Severe acute respiratory syndrome coronavirus 2 N Nucleoprotein

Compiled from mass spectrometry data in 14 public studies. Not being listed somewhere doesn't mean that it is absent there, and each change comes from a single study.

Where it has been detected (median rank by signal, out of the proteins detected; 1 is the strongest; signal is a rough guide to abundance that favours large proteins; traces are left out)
nasal epithelium ALI culture (Homo sapiens with Severe acute respiratory syndrome coronavirus 2) | #3 of 4300 (1 study)
Vero E6 cells (Chlorocebus sabaeus with Severe acute respiratory syndrome coronavirus 2) | #6 of 5300 (4 studies, 1 to 33)
A549-ACE2 cells (Homo sapiens with Severe acute respiratory syndrome coronavirus 2) | #42 of 5700 (3 studies, 1 to 58)
upper respiratory tract swabs (Homo sapiens with Severe acute respiratory syndrome coronavirus 2) | #48 of 1200 (1 study)
Calu-3 cells (Homo sapiens with Severe acute respiratory syndrome coronavirus 2) | #150 of 7400 (4 studies, 2 to 2600)
293T cells (Homo sapiens with Severe acute respiratory syndrome coronavirus 2) | #170 of 7600 (1 study)
Huh7 cells (Homo sapiens with Severe acute respiratory syndrome coronavirus 2) | #430 of 7600 (1 study)
Calu-3 cells (Homo sapiens with Severe acute respiratory syndrome-related coronavirus) | #2000 of 7700 (1 study)
A549-ACE2 cells (Homo sapiens with Severe acute respiratory syndrome-related coronavirus) | #3800 of 5700 (1 study)

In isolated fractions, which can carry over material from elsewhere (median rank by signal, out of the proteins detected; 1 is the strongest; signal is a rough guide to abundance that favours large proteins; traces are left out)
virions (Severe acute respiratory syndrome coronavirus 2 with Chlorocebus sabaeus) | #1 of 3100 (1 study)

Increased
human 293T cells | SARS-CoV-2 infection (24 h) vs mock | 6.3-fold (n=3)
human A549-ACE2 cells | SARS-CoV-2 infection (6 h) vs mock | quantified only in SARS-CoV-2 6 h (n=4)
human A549-ACE2 cells | SARS-CoV-2 infection (24 h) vs mock | quantified only in SARS-CoV-2 24 h (n=4)
human A549-ACE2 cells | SARS-CoV-2 infection (24 h) vs uninfected | 32-fold (n=2)
human stem cell-derived lung alveolar type II epithelial cells | wild-type SARS-CoV-2 infection (48 h) vs uninfected | 100-fold (n=3)
human Caco-2 cells | SARS-CoV-2 infection (24 h) vs mock | 4.5-fold (n=3)
human Calu-3 cells | SARS-CoV-2 infection (24 h) vs mock | 24-fold (n=3)
human Huh7 cells | SARS-CoV-2 infection (24 h) vs mock | 2.9-fold (n=3)
primary human nasal epithelial cells differentiated at air-liquid interface | SARS-CoV-2 infection (72 h) vs mock infection | 91-fold (n=6)
Vero E6 African green monkey kidney cells | SARS-CoV-2 infection (24 h) vs mock | 73-fold (n=3)

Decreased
human A549-ACE2 cells | DZNep vs vehicle, SARS-CoV-2 infected | 3.8-fold (n=4)
human A549-ACE2 cells | tubercidin vs DMSO, SARS-CoV infected | 67-fold (n=4)
human A549-ACE2 cells | tubercidin vs DMSO, SARS-CoV-2 infected | 11-fold (n=4)
human stem cell-derived lung alveolar type II epithelial cells | nsp15 H235A EndoU mutant vs wild-type SARS-CoV-2 (72 h) | 1.6-fold (n=3)
human stem cell-derived lung alveolar type II epithelial cells | nsp15 K290A EndoU mutant vs wild-type SARS-CoV-2 (72 h) | 1.9-fold (n=3)
Vero E6 cells | 50 nM plitidepsin vs untreated, SARS-CoV-2 infected cells | 11-fold (n=3)

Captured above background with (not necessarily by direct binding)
co-immunoprecipitations from human A549-ACE2 cells | anti-SND1 pull-down vs IgG, SARS-CoV-2 infected cells | 8-fold (n=2)

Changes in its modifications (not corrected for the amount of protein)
K169 ubiquitination (GlyGly-Lys) (P0DTC9): human A549-ACE2 cells | SARS-CoV-2 infection (24 h) vs mock | quantified only in SARS-CoV-2 24 h (n=4)
K233 ubiquitination (GlyGly-Lys) (P0DTC9): human A549-ACE2 cells | SARS-CoV-2 infection (24 h) vs mock | quantified only in SARS-CoV-2 24 h (n=4)
K248 ubiquitination (GlyGly-Lys) (P0DTC9): human A549-ACE2 cells | SARS-CoV-2 infection (24 h) vs mock | quantified only in SARS-CoV-2 24 h (n=4)
K347 ubiquitination (GlyGly-Lys) (P0DTC9): human A549-ACE2 cells | SARS-CoV-2 infection (24 h) vs mock | quantified only in SARS-CoV-2 24 h (n=4)
K355 ubiquitination (GlyGly-Lys) (P0DTC9): human A549-ACE2 cells | SARS-CoV-2 infection (24 h) vs mock | quantified only in SARS-CoV-2 24 h (n=4)
K361 ubiquitination (GlyGly-Lys) (P0DTC9): human A549-ACE2 cells | SARS-CoV-2 infection (24 h) vs mock | quantified only in SARS-CoV-2 24 h (n=4)
K375 ubiquitination (GlyGly-Lys) (P0DTC9): human A549-ACE2 cells | SARS-CoV-2 infection (24 h) vs mock | quantified only in SARS-CoV-2 24 h (n=4)
K388 ubiquitination (GlyGly-Lys) (P0DTC9): human A549-ACE2 cells | SARS-CoV-2 infection (24 h) vs mock | quantified only in SARS-CoV-2 24 h (n=4)